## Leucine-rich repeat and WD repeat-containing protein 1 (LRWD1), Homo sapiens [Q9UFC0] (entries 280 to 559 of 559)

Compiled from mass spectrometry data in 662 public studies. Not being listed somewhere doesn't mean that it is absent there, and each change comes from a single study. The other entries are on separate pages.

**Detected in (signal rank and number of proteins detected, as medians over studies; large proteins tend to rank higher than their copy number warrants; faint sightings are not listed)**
• pancreatic islets	no. 3600 of 6900 (1 study)
• Caco-2 cells (Homo sapiens with Severe acute respiratory syndrome coronavirus 2)	no. 3000 of 4900 (3 studies, 2900 to 3100)
• MFM223 and MDA-MB-231 cells	no. 3600 of 6900 (1 study)
• KM12L4a cells	no. 3300 of 5600 (1 study)
• T cells	no. 2800 of 4200 (2 studies, 2600 to 3000)
• PLB-985 cells	no. 3300 of 5900 (1 study)
• Burkitt lymphoma tumor	no. 3000 of 4900 (1 study)
• osteosarcoma cells	no. 3700 of 7100 (1 study)
• AML cells	no. 3200 of 5400 (2 studies, 2800 to 3600)
• DKFZ-BT66 cells	no. 3300 of 5700 (1 study)
• MCF10A cells	no. 3800 of 7300 (4 studies, 2400 to 4200)
• BLM cells	no. 3900 of 7700 (1 study)
• peripheral blood leukemia cells	no. 3300 of 5600 (3 studies, 3100 to 3600)
• DAOY cells	no. 3400 of 5900 (2 studies, 2000 to 4800)
• HK-2 cells (Homo sapiens with Severe acute respiratory syndrome coronavirus 2)	no. 2900 of 4300 (1 study)
• CaOV3 cells	no. 3200 of 5000 (1 study)
• ARPE-19 cells	no. 4000 of 8300 (1 study)
• mobilized peripheral blood CD34+ cells	no. 4100 of 8300 (1 study)
• colon organoids	no. 3900 of 7500 (1 study)
• LS174T cells	no. 3500 of 6000 (1 study)
• iPSC-derived cardiomyocyte differentiation culture	no. 3000 of 4400 (1 study)
• OCI-AML3 cells	no. 2900 of 4300 (3 studies, 2400 to 3700)
• BT40 cells	no. 3100 of 4600 (1 study)
• peripheral blood AML blasts	no. 3300 of 5500 (1 study)
• HaCaT cells (Homo sapiens with Human alphaherpesvirus 1)	no. 3400 of 5800 (1 study)
• OCI-AML5 cells	no. 3400 of 5900 (1 study)
• BT-549 cells	no. 3800 of 7200 (2 studies, 3300 to 4400)
• A549-ACE2 cells	no. 3400 of 5700 (3 studies, 3200 to 3400)
• Ishikawa cells	no. 3300 of 5400 (2 studies, 2700 to 3900)
• KMS-34 cells	no. 3100 of 4700 (1 study)
• MM6 cells	no. 3500 of 5900 (1 study)
• HPAC cells	no. 3600 of 6100 (1 study)
• HFFF-TERT fibroblasts (Homo sapiens with human cytomegalovirus)	no. 3500 of 5800 (1 study)
• A549-ACE2 cells (Homo sapiens with Severe acute respiratory syndrome coronavirus 2)	no. 3400 of 5700 (3 studies, 3300 to 3500)
• N/TERT keratinocytes	no. 3100 of 4700 (1 study)
• exocrine pancreas	no. 3800 of 6700 (1 study)
• SD-1 cells	no. 3500 of 5700 (1 study)
• 1BR3-hTERT cells	no. 4000 of 7400 (1 study)
• soleus muscle	no. 3500 of 5800 (1 study)
• AML blasts	no. 3500 of 5800 (2 studies, 3300 to 3700)
• A549 cells (Homo sapiens with Severe acute respiratory syndrome coronavirus 2)	no. 3600 of 6000 (2 studies, 3000 to 4200)
• kidney tubular epithelial cells	no. 4500 of 9200 (1 study)
• VCaP cells	no. 3700 of 6300 (2 studies, 3600 to 3800)
• A549 cells (Homo sapiens with Influenza B virus)	no. 3400 of 5300 (1 study)
• BT-20 cells	no. 4200 of 8100 (1 study)
• HPNE cells	no. 3300 of 4900 (1 study)
• SKOV3-IP1 cells	no. 3700 of 6300 (1 study)
• GSC456 glioblastoma stem cells	no. 3900 of 7000 (1 study)
• articular chondrocytes	no. 4000 of 7200 (1 study)
• EOL-1 cells	no. 3600 of 5900 (1 study)
• THP-1 macrophages (Homo sapiens with Vaccinia virus)	no. 4000 of 7200 (1 study)
• EBC-1 cells	no. 4000 of 7100 (1 study)
• peripheral blood mononuclear cells	no. 3800 of 6300 (3 studies, 1200 to 4300)
• SIG-M5 cells	no. 3700 of 5800 (1 study)
• tonsil	no. 3400 of 5000 (1 study)
• AMO-1 cells	no. 3500 of 5300 (1 study)
• vertebra	no. 3600 of 5700 (1 study)
• SKM-1 cells	no. 3700 of 6000 (1 study)
• vertebra bone marrow	no. 3600 of 5400 (1 study)
• brain endothelial cells	no. 4500 of 8500 (1 study)
• PL-21 cells	no. 3700 of 5700 (1 study)
• ME-1 cells	no. 3700 of 5800 (1 study)
• endothelial colony forming cells	no. 4400 of 8300 (1 study)
• iPSC-derived neural cells	no. 4400 of 8300 (1 study)
• HEL cells	no. 3600 of 5500 (1 study)
• ML-2 cells	no. 3700 of 5800 (1 study)
• iPSC-derived endothelial cells	no. 4000 of 6700 (1 study)
• Mast97 cells	no. 4600 of 8700 (1 study)
• PNT1A cells	no. 3600 of 5300 (1 study)
• iPSC-derived dopaminergic neurons	no. 4600 of 8800 (1 study)
• LNCaP AI cells	no. 4100 of 6700 (1 study)
• NCI-H292 cells	no. 3800 of 6000 (1 study)
• umbilical vein endothelial cells	no. 3800 of 5900 (2 studies, 3200 to 4500)
• GP2d cells	no. 3900 of 6200 (1 study)
• WM239A cells	no. 4200 of 7200 (1 study)
• iPSC-derived astrocytes (Homo sapiens with JC polyomavirus)	no. 4300 of 7600 (1 study)
• CD8+ CAR-T cells	no. 4000 of 6400 (1 study)
• bone marrow plasma cells	no. 3900 of 5900 (1 study)
• telencephalic organoids	no. 3900 of 5900 (1 study)
• brain	no. 4000 of 6300 (1 study)
• leukemic stem/progenitor cells	no. 4500 of 7800 (1 study)
• BJ-5ta cells	no. 4100 of 6400 (1 study)
• aortic endothelial cells	no. 4700 of 8600 (1 study)
• cholangiocytes	no. 4400 of 7500 (1 study)
• bone marrow mesenchymal stem cells	no. 4400 of 7100 (1 study)
• proximal tubular epithelial cells	no. 4200 of 6400 (1 study)
• SET-2 cells	no. 4000 of 5900 (1 study)
• T47D cells	no. 4200 of 6400 (2 studies, 3800 to 4600)
• intestinal organoid monolayers (Homo sapiens with microbial community)	no. 4200 of 6300 (1 study)
• 2-cell embryo	no. 4100 of 6100 (1 study)
• cancer-associated fibroblasts	no. 4300 of 6700 (2 studies, 4200 to 4500)
• Ewing sarcoma cells	no. 4600 of 7300 (1 study)
• foreskin fibroblasts	no. 4600 of 7200 (1 study)
• HFFF2 cells (Homo sapiens with Human betaherpesvirus 5)	no. 4400 of 6800 (1 study)
• ovarian clear cell carcinoma cells	no. 4200 of 6100 (1 study)
• tumor	no. 4300 of 6200 (1 study)
• MAST109 cells	no. 5100 of 8700 (1 study)
• ovarian tumor	no. 4900 of 8100 (2 studies, 4300 to 5500)
• placenta barrier model	no. 4600 of 7000 (1 study)
• KM12SM cells	no. 4500 of 6700 (1 study)
• iPSC-derived macrophages	no. 5200 of 9100 (1 study)
• transplanted colon organoids	no. 4500 of 6700 (1 study)
• patient-derived tumoroids	no. 4500 of 6600 (1 study)
• colon goblet cells	no. 4600 of 6800 (1 study)
• mesenchymal stem cells	no. 4800 of 7200 (2 studies, 4600 to 4900)
• lung	no. 5600 of 9800 (2 studies, 5000 to 6100)
• retinal pigment epithelium	no. 4800 of 7100 (1 study)
• lung endothelial cells	no. 5200 of 8500 (1 study)
• kidney endothelial cells	no. 5200 of 8500 (1 study)
• liver metastasis	no. 4800 of 7000 (1 study)
• osteoblasts	no. 5000 of 7100 (1 study)
• liver endothelial cells	no. 5500 of 8400 (1 study)
• cardiac endothelial cells	no. 5700 of 8400 (1 study)

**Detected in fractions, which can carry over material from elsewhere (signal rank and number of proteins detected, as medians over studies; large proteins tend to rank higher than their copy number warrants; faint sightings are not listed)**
• RPE1 cells, chromatin	no. 610 of 4600 (1 study)
• HCT116 cells, nucleus	no. 660 of 3700 (2 studies, 560 to 760)
• HEK293F cells, nucleus	no. 900 of 5100 (1 study)
• BEAS-2B cells, nucleus	no. 790 of 3600 (1 study)
• HEK293 cells, chromatin	no. 990 of 4500 (1 study)
• naive pluripotent stem cells, chromatin	no. 1200 of 5600 (1 study)
• HEK293 cells, nucleoplasm	no. 1000 of 4000 (1 study)
• MDA-MB-231 cells, nucleus	no. 1200 of 4600 (1 study)
• Huh7 cells, nucleus	no. 1100 of 4200 (1 study)

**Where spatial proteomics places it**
• nucleus	NCI-H1568 cells, NCI-H1975 cells, NCI-H2009 cells, NCI-H727 cells, HEK293 cells, iNeurons
• chromatin	U2OS cells, A549 cells

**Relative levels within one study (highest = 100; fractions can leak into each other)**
• biliary tract cancer cell lines 100, thyroid cancer cells 62, lung cancer cell lines 60, liver cancer cell lines 59, down to pleura cancer cell lines 35
• embryoid bodies 100, induced pluripotent stem cells 97, foreskin fibroblasts 53
• embryoid bodies 100, embryonic stem cells 97, foreskin fibroblasts 54
• embryoid bodies 100, embryonic stem cells 90, foreskin fibroblasts 51
• UT-7 cells 100, NB4 cells 96, Kasumi-1 cells 94, THP-1 cells 83, down to KG-1a cells 21
• SU.86.86 cells 100, COR-L24 cells 98, KYSE-270 cells 97, TT cells 50
• induced pluripotent stem cells 100, iPSC-derived endothelial cells 29, HUVEC 23
• K562 cells 100, NCI-H2030 cells 94, SK-MEL-2 cells 87, MCF7 cells 73, down to LPS141 cells 48
• PANC-1 cells 100, AsPC-1 cells 77, MIA PaCa-2 cells 66, SW1990 cells 44, down to Panc 10.05 cells 23
• K562 cells 100, MCF7 cells 64, Jurkat cells 53, U2OS cells 47, down to LNCaP cells 12
• HLE cells 100, Huh7 cells 94, HLF cells 92, PLC/PRF/5 cells 83, down to PH5CM-LTb1 cells 39
• GIN8 cells 100, GIN28 cells 79, GIN31 cells 40, astrocytes 36
• A2780 cells 100, ES-2 cells 79, OVSAHO cells 76, IGROV1 cells 76, down to SK-OV-3 cells 37
• fractions of neural stem cells: nucleus 100, whole 19, cytosol 4
• K562 cells 100, MOLM-16 cells 85, NOMO-1 cells 32

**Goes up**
• ITM2B knockdown vs control, in migrasomes purified from human 786-O renal carcinoma cells: 1.6-fold (n=3)
• triple-negative breast tumor vs matched adjacent non-tumor tissue, in surgically resected breast tissue from patients with triple-negative breast cancer: 1.6-fold (n=9)
• invasive carcinoma vs FOXJ1-negative epithelium, in laser-microdissected epithelial cells from human fallopian tube lesions and high-grade serous carcinoma: 1.6-fold (n=6)
• heat shock vs control, in crude chromatin fraction of human HEK293 cells: 3.3-fold (n=3)
• heat shock followed by recovery vs control, in crude chromatin fraction of human HEK293 cells: 2.8-fold (n=3)
• 10-fold excess cysteine vs complete medium (24 h), in human HEK293T cells: 1.5-fold (n=4)
• MLN4924 vs DMSO in complete medium, in human HEK293T cells: 1.8-fold (n=4)
• MG132 vs DMSO in cysteine-free medium, in human HEK293T cells: 1.5-fold (n=4)
• HNF4A DNA-binding domain deletion vs wild type, at day 9, in hepatic progenitor cells (day 9 of differentiation) derived from human embryonic stem cells: quantified only in Day 9 DBD mutant (n=4)
• HNF4A SUMO consensus motif mutant (K365R, D367A) vs wild type, at day 9, in hepatic progenitor cells (day 9 of differentiation) derived from human embryonic stem cells: quantified only in Day 9 SUMO mutant (n=4)
• HCMV infection (72 h) vs mock, in wild-type cells, in human HFF-1 foreskin fibroblasts: 1.9-fold (n=4)
• HCMV infection (48 h) vs mock, in ZAP knockout cells, in human HFF-1 foreskin fibroblasts: 1.6-fold (n=4)
• HCMV infection (72 h) vs mock, in ZAP knockout cells, in human HFF-1 foreskin fibroblasts: 1.8-fold (n=4)
• MERS-CoV infection (24 h) vs mock, in human Huh7 hepatoma cells: 1.3-fold (n=3)
• iPSC 201B7 vs parental dermal fibroblasts, in human induced pluripotent stem cells 201B7 vs human dermal fibroblasts HDF1388 in culture: 4.9-fold (n=3)
• day 7 of differentiation vs day 0 iPSCs, in human Ff-I01 iPSCs differentiated into hepatocyte-like cells in 2D culture: 1.6-fold (n=3)
• day 9 of differentiation vs day 0 iPSCs, in human Ff-I01 iPSCs differentiated into hepatocyte-like cells in 2D culture: 1.4-fold (n=3)
• hypoxia (1% O2, 48 h) then 5-day normoxic recovery vs normoxia at day 25, in iPSC-derived kidney organoids at day 25 of differentiation: quantified only in d25 post-hypoxia (n=4)
• lung tumor vs normal tumor-adjacent tissue, in lung tissue of non-small cell lung cancer patients: 1.8-fold (n=25)

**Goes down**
• gemcitabine (20 nM, 24 h) vs untreated, in human A375 melanoma cells: 1.7-fold (n=3)
• EBV infection (14 days) vs uninfected, in primary B cells isolated from human peripheral blood and cultured: 1.3-fold (n=3)
• EBV infection (28 days) vs uninfected, in primary B cells isolated from human peripheral blood and cultured: 1.5-fold (n=3)
• BT-549 triple-negative breast cancer cells vs non-tumorigenic MCF-10A cells, in human BT-549 breast cancer cells vs human MCF-10A breast epithelial cells: 2-fold (n=9)
• day 70 vs day 0 of differentiation, in human cerebral organoids derived from stem cells: 1.5-fold (n=4)
• day 120 vs day 0 of differentiation, in human cerebral organoids derived from stem cells: 1.3-fold (n=4)
• cortical organoids (IDMA medium) vs undifferentiated iPSCs, in 10-week cortical organoids differentiated from human induced pluripotent stem cells vs human induced pluripotent stem cells (UCLiOO017-A-1 line): 1.8-fold (n=3)
• cortical organoids (BrainPhys medium) vs undifferentiated iPSCs, in 10-week cortical organoids differentiated from human induced pluripotent stem cells vs human induced pluripotent stem cells (UCLiOO017-A-1 line): 2.6-fold (n=3)
• luminespib vs DMSO, in CT5-3hTERT cancer-associated fibroblast spheroids: 2-fold (n=3)
• CSC-enriched spheroids in serum-free 3D culture vs adherent parental cells in serum-containing medium, in human HCT116 colorectal cancer cells: 3.7-fold (n=3)
• chronic heat stress 39 °C for 4 days vs 37 °C, wild type, in human HEK293T cells: 1.6-fold (n=3)
• chronic heat stress 39 °C for 4 days vs 37 °C, Hsp90α knockout, in human HEK293T cells: 2.1-fold (n=3)
• LYSET knockout vs wild type, in lysosomes purified from human HEK293T cells: 8.9-fold (n=3)
• 25 µM mitragynine (24 h) vs DMSO vehicle, in human HT-29 colorectal adenocarcinoma cells: 5.3-fold (n=5)
• replicative senescent vs proliferative, in NP-40-insoluble fraction of human IMR90 lung fibroblasts: 1.8-fold (n=4)
• replicative senescent vs proliferative, both ATP-supplemented, in NP-40-insoluble fraction of human IMR90 lung fibroblasts: 1.8-fold (n=4)
• replicative senescent vs proliferative, in NP-40-soluble fraction of human IMR90 lung fibroblasts: 1.5-fold (n=4)
• replicative senescent vs proliferative, in total lysate of human IMR90 lung fibroblasts: 1.7-fold (n=4)
• Inflachromene (5 days) vs untreated, in proliferative early-passage human IMR90 lung fibroblasts: 2.3-fold (n=3)
• DMAG-17 (3 days) vs untreated, in proliferative early-passage human IMR90 lung fibroblasts: 2.2-fold (n=3)
• serum starvation (0.01% FBS, 1 day) vs complete medium, in proliferative early-passage human IMR90 lung fibroblasts: 2.1-fold (n=3)
• induced hepatocytes vs iPSCs, both control, in induced hepatocytes differentiated from human iPSCs in culture vs human induced pluripotent stem cells: 2.4-fold (n=5)
• Ngn2-induced neurons (18 days) vs hiPSCs, in human hiPSC-derived Ngn2-induced neurons vs human hiPSCs: 1.7-fold (n=2)
• day 10 vs day 0 of neuronal differentiation, in H9 human embryonic stem cells differentiating into induced neurons by NGN2 induction: 1.4-fold (n=2)
• day 12 vs day 0 of neuronal differentiation, in H9 human embryonic stem cells differentiating into induced neurons by NGN2 induction: 1.4-fold (n=2)
• day 60 vs day 5 of maturation, wild type, in human iPSC-derived cardiomyocytes: 12-fold (n=3)
• day 60 vs day 5 of maturation, cTnC D65A mutant, in human iPSC-derived cardiomyocytes: 9-fold (n=3)
• iPSC-derived endothelial cells (day 21) vs undifferentiated iPSCs, in human iPSC-derived endothelial cells vs human induced pluripotent stem cells: 3.3-fold (n=3)
• day 17 of differentiation vs day 0, in human induced pluripotent stem cells differentiated into keratinocytes in culture: 1.7-fold (n=5)
• day 10 of neuronal differentiation vs undifferentiated iPSCs, in human KOLF2.1J iPSCs differentiated into neurons in culture: 1.6-fold (n=5)
• day 14 of neuronal differentiation vs undifferentiated iPSCs, in human KOLF2.1J iPSCs differentiated into neurons in culture: 1.9-fold (n=5)
• day 21 of neuronal differentiation vs undifferentiated iPSCs, in human KOLF2.1J iPSCs differentiated into neurons in culture: 2-fold (n=5)
• day 28 of neuronal differentiation vs undifferentiated iPSCs, in human KOLF2.1J iPSCs differentiated into neurons in culture: 2.6-fold (n=5)
• day 13 of differentiation vs day 0 iPSCs, in human Ff-I01 iPSCs differentiated into hepatocyte-like cells in 2D culture: 1.5-fold (n=3)
• day 21 of differentiation vs day 0 iPSCs, in human Ff-I01 iPSCs differentiated into hepatocyte-like cells in 2D culture: 2.7-fold (n=3)
• apical-out suspension culture vs Matrigel culture, both in differentiation medium for 6 days, in human jejunal enteroids derived from adult stem cells: 3.9-fold (n=4)
• heat shock (0 h recovery) vs mock shock, in NP-40-soluble proteins of human K562 cells: 1.7-fold (n=3)
• heat shock (1 h recovery) vs mock shock, in NP-40-soluble proteins of human K562 cells: 1.6-fold (n=3)
• heat shock (2 h recovery) vs mock shock, in NP-40-soluble proteins of human K562 cells: 1.4-fold (n=3)
• heat shock (3 h recovery) vs mock shock, in NP-40-soluble proteins of human K562 cells: 1.4-fold (n=3)
• 10 nM R1881 vs ethanol vehicle, in human LNCaP cells grown in charcoal-stripped serum medium: 2.1-fold (n=3)
• palbociclib (7 days) vs DMSO, in serum-containing medium, in human MDA-MB-231 breast cancer cells: 1.6-fold (n=2)
• palbociclib (7 days) vs DMSO, serum-free medium for the last 24 h, in human MDA-MB-231 breast cancer cells: 1.5-fold (n=3)
• MDA-MB-231 triple-negative breast cancer cells vs non-tumorigenic MCF-10A cells, in human MDA-MB-231 breast cancer cells vs human MCF-10A breast epithelial cells: 1.6-fold (n=9)
• radioresistant OE33R vs parental radiosensitive OE33P, in human OE33 oesophageal adenocarcinoma cells: 1.8-fold (n=4)
• RMC-7977 (168 h) vs DMSO, in human PANC-1 pancreatic cancer cells: 1.6-fold (n=3)
• day 59 duct-like organoids vs day 13 pancreatic progenitors, in pancreatic cells differentiated in vitro from human embryonic stem cell line HUES8: 1.6-fold (n=3)
• day 3 vs day 0 of neuronal induction, 2D culture, in human ReNcell neural stem cells differentiated into neurons: 1.6-fold (n=2)
• day 8 vs day 0 of neuronal induction, 2D culture, in human ReNcell neural stem cells differentiated into neurons: 2-fold (n=2)
• day 18 vs day 0 of neuronal induction, 2D culture, in human ReNcell neural stem cells differentiated into neurons: 2.1-fold (n=2)
• day 3 vs day 0 of neuronal induction, 3D culture, in human ReNcell neural stem cells differentiated into neurons: 1.6-fold (n=2)
• FT671 vs DMSO, undifferentiated, in human SH-SY5Y neuroblastoma cells: 1.5-fold (n=3)
• differentiation for 10 days vs undifferentiated, wild type, in human SH-SY5Y neuroblastoma cells: 2-fold (n=3)
• 3D culture vs 2D culture, in human SK-HEP-1 hepatocellular carcinoma cells: 1.7-fold (n=4)
• aging vs control, in human WI-38 fibroblast cells: 2.5-fold

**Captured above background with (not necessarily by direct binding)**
• BRD9-TurboID vs mCherry-TurboID control, in streptavidin pull-downs of biotinylated proteins from human A549 cells expressing BRD9-TurboID vs streptavidin pull-downs of biotinylated proteins from human A549 cells expressing mCherry-TurboID: 3.4-fold (n=3)
• wild-type (0 h) CK1α pull-down vs CK1α knockout, in anti-CK1α immunoprecipitates from human cultured cells: 4.6-fold (n=4)
• wild-type (2 h) CK1α pull-down vs CK1α knockout, in anti-CK1α immunoprecipitates from human cultured cells: 4.4-fold (n=4)
• ADAR1 p110 EAA mutant bait vs GFP control bait, no interferon, in tagged-bait pull-downs from human Flp-In T-REx 293 cells: quantified only in p110 EAA untreated (n=3)
• anti-FLAG (FLAG-TCF7L1) pull-down vs IgG control, in chromatin immunoprecipitates from doxycycline-induced human H9-TCF7L1 embryonic stem cells: quantified only in FLAG-TCF7L1 (n=3)
• nsp1-BioID2 pull-down vs BioID2-HA control pull-down, in streptavidin pull-downs of biotinylated proteins from human HEK293 cells expressing BioID2 fusions: quantified only in nsp1-BioID2 (n=2)
• EHMT2-BirA*Flag pull-down vs BirA*Flag alone, in streptavidin pull-downs from human HEK293 cells: 5.4-fold (n=3)
• tLT330-BirA*Flag pull-down vs BirA*Flag alone, in streptavidin pull-downs from human HEK293 cells: 3.9-fold (n=3)
• anti-CCT3 IP vs mock IgG IP, nuclear fraction, in pull-downs from the nuclear fraction of DSP-crosslinked human HEK293-F cells: quantified only in nucleus CCT3 (n=4)
• GFP-TRIB2 pull-down vs GFP alone, in anti-GFP pull-downs from human HEK293T cells transiently expressing GFP-fusion proteins: 2.8-fold (n=3)
• IRF9-TurboID vs TurboID-GFP, both with IFN-α2 for 20 min, in streptavidin pull-downs of biotinylated proteins from human MRC-5/hTERT lung fibroblasts expressing TurboID fusions: quantified only in IRF9 20 min (n=3)
• TRF2 ChIP vs IgG ChIP, in anti-telomere-factor ChIP pull-downs of crosslinked chromatin from human U2OS cells: quantified only in TRF2 ChIP (n=4)
• TRF2 ChIP vs IgG ChIP, in anti-TRF2 ChIP from crosslinked human U2OS cells vs anti-IgG ChIP from crosslinked human U2OS cells: quantified only in TRF2 ChIP (n=4)
• TurboID-TAp53β pull-down vs TurboID alone, in streptavidin pull-downs from human U2OS Flp-In T-REx cells expressing TurboID fusions, induced with tetracycline for 24 h: 3.4-fold (n=3)
• TurboID-Δ133p53α pull-down vs TurboID alone, in streptavidin pull-downs from human U2OS Flp-In T-REx cells expressing TurboID fusions, induced with tetracycline for 24 h: 2.3-fold (n=3)
• TurboID-Δ40p53α pull-down vs TurboID alone, in streptavidin pull-downs from human U2OS Flp-In T-REx cells expressing TurboID fusions, induced with tetracycline for 24 h: 4.4-fold (n=3)

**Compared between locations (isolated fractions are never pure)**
• late vs early endosomes, infected without amphotericin B, in Homo sapiens A549 cells: 2.8-fold higher (n=3)
• blood outgrowth endothelial cells vs umbilical vein endothelial cells, both untreated, in Homo sapiens: 1.8-fold lower (n=3)
• nucleus vs cytosol, resting cells, in Homo sapiens CD4+ T cells: 4.1-fold higher (n=3)
• nucleus vs cytoplasm in mock-infected cells, in Homo sapiens cultured cells: 2.4-fold higher (n=4)
• fibroblasts vs iPSCs, in Homo sapiens: 1.8-fold lower (n=3)
• foreskin fibroblasts vs H9 embryonic stem cells, in Homo sapiens: 1.8-fold lower (n=3)
• foreskin fibroblasts vs HS980 embryonic stem cells, in Homo sapiens: 1.7-fold lower (n=3)
• HCT116 vs HCT15 cells, both with BSA vehicle, in Homo sapiens: 3.3-fold higher (n=6)
• nuclear fraction vs cytoplasmic fraction, in Homo sapiens HEK293F cells: 4.9-fold higher (n=4)
• HUVECs vs iPSCs, in Homo sapiens: 3.9-fold lower (n=3)
• nucleus vs whole cell input, in human neural stem cells: 5.3-fold higher (n=4)
• nucleus vs cytosol, in human neural stem cells: 24-fold higher (n=4)
• RKO cells vs iPSCs, in Homo sapiens: 1.4-fold higher (n=3)

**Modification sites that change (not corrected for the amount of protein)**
• S212 phosphorylation (Q9UFC0): okadaic acid vs untreated, in human retinal pigment epithelial cells: 1.5-fold lower (n=3)
• S212 phosphorylation (Q9UFC0): 2 µM rosiglitazone vs solvent control, in differentiated human SGBS adipocytes at day 12: 2-fold lower (n=4)
• S212 phosphorylation (Q9UFC0): differentiated adipocytes (solvent) vs preadipocytes, in differentiated human SGBS adipocytes at day 12 vs human SGBS preadipocytes: 2.5-fold higher (n=4)
• S243 phosphorylation (Q9UFC0): orthochromatic stage vs polychromatophilic stage, in FACS-sorted erythroid cells from in vitro differentiation of human CD34+ hematopoietic stem and progenitor cells: 2.6-fold lower (n=4)
• S243 phosphorylation (Q9UFC0): MRTX1257 (24 h) vs DMSO, in human NCI-H358 lung cancer cells: 2.1-fold lower (n=4)
• S243 phosphorylation (Q9UFC0): Salmonella infection (30 min) vs uninfected, in human HCT116 cells: 1.8-fold lower (n=3)
• S243 phosphorylation (Q9UFC0): 500 nM HSND80 (24 h) vs DMSO, in human MDA-MB-231 breast cancer cells: 1.9-fold lower (n=4)
• S243 phosphorylation (Q9UFC0): MRTX1257 (24 h) vs DMSO, in human MIA PaCa-2 pancreatic cancer cells: 1.8-fold lower (n=4)
• S243 phosphorylation (Q9UFC0): cisplatin for 24 h vs untreated, V5 control cells, in human OVCAR5 ovarian cancer cells: 2.1-fold lower (n=4)
• S243 phosphorylation (Q9UFC0): copanlisib plus subasumstat (24 h) vs vehicle control (24 h), in human pancreatic ductal adenocarcinoma cells: 2.5-fold lower (n=3)
• S243 phosphorylation (Q9UFC0): USP7 inhibitor (2 h) vs untreated, in human retinal pigment epithelial cells: 1.7-fold lower (n=3)
• S243 phosphorylation (Q9UFC0): USP7 inhibitor (4 h) vs untreated, in human retinal pigment epithelial cells: 1.4-fold lower (n=2)
• S243 phosphorylation (Q9UFC0): DYRK1A(WT)-SFB overexpression vs parental, in human RPE-1 retinal pigment epithelial cells: 2.9-fold lower (n=4)
• S243 phosphorylation (Q9UFC0): kinase-dead DYRK1A(K188R)-SFB vs wild-type DYRK1A-SFB overexpression, in human RPE-1 retinal pigment epithelial cells: 3.8-fold higher (n=4)
• S243 phosphorylation (Q9UFC0): MRTX1257 (72 h) vs DMSO, in human SW837 colorectal cancer cells: 1.4-fold lower (n=4)
• S243 phosphorylation (Q9UFC0): hypoxia and glucose deprivation vs normoxia and glucose-replete, in human T24 bladder cancer cells: 1.9-fold lower (n=3)
• S243 phosphorylation (Q9UFC0): 10 µM ALGERNON (72 h) vs untreated, in human U251 glioblastoma cells: 1.6-fold higher (n=4)
• S251 phosphorylation (Q9UFC0): RICTOR shRNA vs scrambled shRNA, both not irradiated, in human ACHN kidney cancer cells with RICTOR shRNA vs human ACHN kidney cancer cells with scrambled shRNA: 4-fold lower (n=4)
• S251 phosphorylation (Q9UFC0): cisplatin for 24 h vs untreated, V5 control cells, in human OVCAR5 ovarian cancer cells: 1.6-fold higher (n=4)
• S251 phosphorylation (Q9UFC0): USP7 inhibitor (2 h) vs untreated, in human retinal pigment epithelial cells: 1.6-fold lower (n=3)
• S251 phosphorylation (Q9UFC0): USP7 inhibitor (4 h) vs untreated, in human retinal pigment epithelial cells: 1.5-fold lower (n=2)
• S251 phosphorylation (Q9UFC0): DYRK1A(WT)-SFB overexpression vs parental, in human RPE-1 retinal pigment epithelial cells: 2-fold lower (n=4)
• S251 phosphorylation (Q9UFC0): kinase-dead DYRK1A(K188R)-SFB vs wild-type DYRK1A-SFB overexpression, in human RPE-1 retinal pigment epithelial cells: 1.7-fold higher (n=4)
• S253 phosphorylation (Q9UFC0): 10% serum (10 min) vs untreated, in human DLD-1 cells: 23-fold lower (n=4)
• S253 phosphorylation (Q9UFC0): MRTX1257 (24 h) vs DMSO, in human MIA PaCa-2 pancreatic cancer cells: 1.4-fold higher (n=4)
• S253 phosphorylation (Q9UFC0): USP7 inhibitor (2 h) vs untreated, in human retinal pigment epithelial cells: 1.5-fold lower (n=3)
• S253 phosphorylation (Q9UFC0): USP7 inhibitor (4 h) vs untreated, in human retinal pigment epithelial cells: 1.4-fold lower (n=2)
• S253 phosphorylation (Q9UFC0): kinase-dead DYRK1A(K188R)-SFB vs wild-type DYRK1A-SFB overexpression, in human RPE-1 retinal pigment epithelial cells: 1.4-fold lower (n=4)
• S259 phosphorylation (Q9UFC0): hypoxia and glucose deprivation vs normoxia and glucose-replete, in human 5637 bladder cancer cells: 1.6-fold lower (n=3)
• S259 phosphorylation (Q9UFC0): RICTOR shRNA vs scrambled shRNA, both not irradiated, in human ACHN kidney cancer cells with RICTOR shRNA vs human ACHN kidney cancer cells with scrambled shRNA: 5.7-fold lower (n=4)
• S259 phosphorylation (Q9UFC0): MRTX1257 (24 h) vs DMSO, in human NCI-H358 lung cancer cells: 1.4-fold lower (n=4)
• S259 phosphorylation (Q9UFC0): MRTX1257 (24 h) vs DMSO, in human MIA PaCa-2 pancreatic cancer cells: 1.3-fold lower (n=4)
• S259 phosphorylation (Q9UFC0): copanlisib plus subasumstat (24 h) vs vehicle control (24 h), in human pancreatic ductal adenocarcinoma cells: 1.5-fold lower (n=3)
• S259 phosphorylation (Q9UFC0): USP7 inhibitor (2 h) vs untreated, in human retinal pigment epithelial cells: 1.5-fold lower (n=3)
• S259 phosphorylation (Q9UFC0): USP7 inhibitor (4 h) vs untreated, in human retinal pigment epithelial cells: 1.4-fold lower (n=2)
• S259 phosphorylation (Q9UFC0): okadaic acid vs untreated, in human retinal pigment epithelial cells: 1.3-fold lower (n=3)
• S259 phosphorylation (Q9UFC0): DYRK1A(WT)-SFB overexpression vs parental, in human RPE-1 retinal pigment epithelial cells: 2.8-fold lower (n=4)
• S259 phosphorylation (Q9UFC0): kinase-dead DYRK1A(K188R)-SFB vs wild-type DYRK1A-SFB overexpression, in human RPE-1 retinal pigment epithelial cells: 2.5-fold higher (n=4)